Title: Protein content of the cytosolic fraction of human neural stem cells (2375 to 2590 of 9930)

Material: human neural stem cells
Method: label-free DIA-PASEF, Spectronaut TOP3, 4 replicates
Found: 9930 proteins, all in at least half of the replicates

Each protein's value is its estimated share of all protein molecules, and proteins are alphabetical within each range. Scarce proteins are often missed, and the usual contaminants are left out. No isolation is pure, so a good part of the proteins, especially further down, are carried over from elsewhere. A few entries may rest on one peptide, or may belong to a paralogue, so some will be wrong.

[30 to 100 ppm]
symbol,usual location
AAGAB,cytoplasm and cytosol
ACACB,mitochondrion
ACTR1B,cytoplasm and cytoskeleton
ADAM10,cell membrane and Golgi
ADPRS,nucleus and cytoplasm
AGRN,secreted and extracellular space
AGTPBP1,cytoplasm and cytosol
AHCYL2,cytoplasm and microsome
AHNAK,nucleus
AIF1L,cytoplasm and cytoskeleton
ALDH5A1,mitochondrion
ALDOC,
AMT,mitochondrion
APOO,mitochondrion and secreted
ARMC6,
ASF1B,nucleus and cytoplasm
ATF7IP,nucleus
ATP6V1C1,cytoplasmic vesicle and secretory vesicle
ATP6V1H,cytoplasmic vesicle and clathrin-coated vesicle membrane
B3GAT3,Golgi
BCAT2,mitochondrion
BCKDHA,mitochondrion
BRK1,cytoplasm and cytoskeleton
C11orf54,nucleus and cytoplasm
C11orf68,
CDC123,cytoplasm
CDK4,cytoplasm and nucleus
CDKN2AIP,nucleus and nucleoplasm
CDS2,endoplasmic reticulum
CELF1,nucleus and cytoplasm
CENPV,chromosome and centromere
CERS2,endoplasmic reticulum
CHEK1,nucleus and chromosome
CHMP1A,cytoplasm and endosome membrane
CHMP1B,cytoplasm and cytosol
CHMP6,endomembrane system and endosome membrane
CIT,cytoplasm
CKAP2,cytoplasm and cytoskeleton
CLIP2,cytoplasm and cytoskeleton
CLTB,cytoplasmic vesicle membrane and membrane
CMSS1,
CNOT7,nucleus and cytoplasm
COA3,mitochondrion
COL11A1,secreted and extracellular space
CROCC,cytoplasm and cytoskeleton
CRYZL1,early endosome
CSRP1,nucleus
CSTF1,nucleus
CTTNBP2NL,cell projection and lamellipodium
CYB5A,endoplasmic reticulum and microsome membrane
CYP4F2,microsome membrane and endoplasmic reticulum
DCTN6,cytoplasm and cytoskeleton
DDX19A,cytoplasm and nucleus
DDX19B,cytoplasm and nucleus
DDX41,nucleus and cytoplasm
DDX49,nucleus and nucleolus
DHRS7,endoplasmic reticulum
DHX16,nucleus and nucleoplasm
DHX57,
DLG3,
DPCD,
DUSP3,nucleus and cytoplasm
EDC3,cytoplasm and p-body
EFNB1,cell membrane and membrane raft
EIF2AK2,cytoplasm and nucleus
EMC2,endoplasmic reticulum
EPG5,cytoplasm and perinuclear region
EPN1,cytoplasm and cell membrane
ERAP1,endoplasmic reticulum
EXOC5,cytoplasm and midbody
FAHD2A,mitochondrion
FAM50A,nucleus
FMC1,mitochondrion
FN3K,
FOXRED2,endoplasmic reticulum
FTO,nucleus and cytoplasm
FXR2,cytoplasm and cytoplasmic ribonucleoprotein granule
GDAP1,mitochondrion and cytoplasm
GID8,cytoplasm and nucleus
GMPR2,
GOLGA2,Golgi and endoplasmic reticulum
GOLIM4,Golgi and endosome membrane
GTF3C4,nucleus
HAUS6,cytoplasm and cytoskeleton
HAX1,mitochondrion and endoplasmic reticulum
HBS1L,cytoplasm
HDDC2,
HDHD2,
HEATR3,
HEATR4,
HEATR6,
HECTD1,
HSD17B7,endoplasmic reticulum
ID1,cytoplasm and nucleus
JAM3,cell membrane and cell junction
KIAA1143,
KIF4A,nucleus and cytoplasm
KNTC1,cytoplasm and nucleus
KRTCAP2,endoplasmic reticulum
LAMB2,secreted and extracellular space
LCMT1,
LSM4,nucleus
LYPLAL1,cytoplasm and cytosol
M6PR,lysosome
MAPRE2,cytoplasm and cytoskeleton
MGST2,endoplasmic reticulum and microsome membrane
MICAL1,cytoplasm and cytoskeleton
MON2,early endosome membrane
MPDZ,cell membrane and apical cell membrane
MRPL24,mitochondrion
MRPL4,mitochondrion
MT-ND4,mitochondrion
NAA35,cytoplasm
NDUFA12,mitochondrion
NDUFB6,mitochondrion
NME7,cytoplasm and cytoskeleton
NOL9,nucleus and nucleolus
NOLC1,nucleus and nucleolus
NQO2,cytoplasm
NRCAM,cell membrane and cell projection
NXF1,nucleus and nucleoplasm
OCRL,cytoplasmic vesicle and phagosome membrane
PACSIN2,cytoplasm and cytoskeleton
PCDHA4,cell membrane
PCM1,cytoplasm and cytoskeleton
PCYT2,
PDPR,mitochondrion
PEA15,cytoplasm
PGM2L1,cytoplasm and cytosol
PHACTR4,cytoplasm and cell projection
PHLDB1,
PIGS,endoplasmic reticulum
PIK3C3,midbody and late endosome
PIN1,nucleus and cytoplasm
PITHD1,cytoplasm
POGLUT1,endoplasmic reticulum
POGLUT2,endoplasmic reticulum
POLR2E,nucleus and nucleolus
POMT1,endoplasmic reticulum
POP4,nucleus and nucleolus
PPP1R21,early endosome
PPP4R1,
PPP6C,mitochondrion and cytoplasm
PREB,endoplasmic reticulum and nucleus
PRPF38B,nucleus
PSME4,cytoplasm and cytosol
PTPN11,cytoplasm and nucleus
PWP1,nucleus and nucleolus
QTRT2,cytoplasm and mitochondrion
RAB1B,cytoplasm and membrane
RAB23,cell membrane and cytoplasm
RAB24,cytoplasm and cytosol
RABEP1,cytoplasm and early endosome
RABL3,
RAD23A,nucleus
RAI14,cytoplasm and cytoskeleton
RALB,cell membrane and midbody
RALBP1,cell membrane and cytoplasm
RBM34,nucleus and nucleolus
RCC1L,mitochondrion
RCL1,nucleus and nucleolus
RETREG3,endoplasmic reticulum
RFC1,nucleus
RNMT,nucleus
ROCK2,cytoplasm and cell membrane
RPLP0P6,
RTCA,nucleus and nucleoplasm
SAP130,nucleus
SCYL2,cytoplasmic vesicle and clathrin-coated vesicle
SEC24A,cytoplasmic vesicle and copii-coated vesicle membrane
SERAC1,mitochondrion and endoplasmic reticulum
SH3GL1,cytoplasm and early endosome membrane
SKP2,cytoplasm and nucleus
SLC25A21,mitochondrion
SLCO3A1,basolateral cell membrane and apical cell membrane
SMNDC1,nucleus and cajal body
SON,nucleus
SOX3,nucleus
SPNS1,lysosome and mitochondrion
SRPRA,endoplasmic reticulum
STAT5B,cytoplasm and nucleus
STRIP1,cytoplasm
STRN,cytoplasm and membrane
STX17,endoplasmic reticulum and smooth endoplasmic reticulum membrane
STXBP1,cytoplasm and cytosol
SUPT4H1,nucleus
TARBP2,cytoplasm and perinuclear region
TBC1D24,cell membrane and cytoplasm
TCF25,nucleus and cytoplasm
TELO2,cytoplasm and membrane
TFAM,mitochondrion
THOP1,cytoplasm
THUMPD3,cytoplasm
TKFC,
TMEM231,cell projection and cilium membrane
TMEM98,cell membrane and secreted
TNFRSF10B,membrane
TOR1AIP2,endoplasmic reticulum and nucleus
TRAF2,cytoplasm
TRAPPC3,Golgi and endoplasmic reticulum
TRIQK,endoplasmic reticulum
TRMT1,mitochondrion and nucleus
TSEN34,nucleus and nucleolus
TUBGCP2,cytoplasm and cytoskeleton
UBA5,cytoplasm and nucleus
UBE2G1,
UBL4A,cytoplasm and cytosol
UBQLN1,cytoplasm and nucleus
UBR5,nucleus and cytoplasm
UBR7,
UTP20,nucleus and nucleolus
VPS28,cell membrane and late endosome membrane
WASF2,cytoplasm and cytoskeleton
XXYLT1,endoplasmic reticulum
YIF1B,endoplasmic reticulum and Golgi
YME1L1,mitochondrion